**BCAP31 – B-cell receptor-associated protein in Macaca fascicularis [A0A2K5WYG7]**

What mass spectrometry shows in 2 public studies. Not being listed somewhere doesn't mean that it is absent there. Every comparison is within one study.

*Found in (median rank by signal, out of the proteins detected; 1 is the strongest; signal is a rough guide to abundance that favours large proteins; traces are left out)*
- spinal cord: no. 510 of 5200 (1 study)
- cerebral cortex: no. 660 of 5300 (1 study)

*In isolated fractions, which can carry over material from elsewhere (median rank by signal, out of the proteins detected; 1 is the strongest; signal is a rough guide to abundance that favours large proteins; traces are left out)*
- cerebral cortex, synaptosomes: no. 1000 of 7900 (1 study)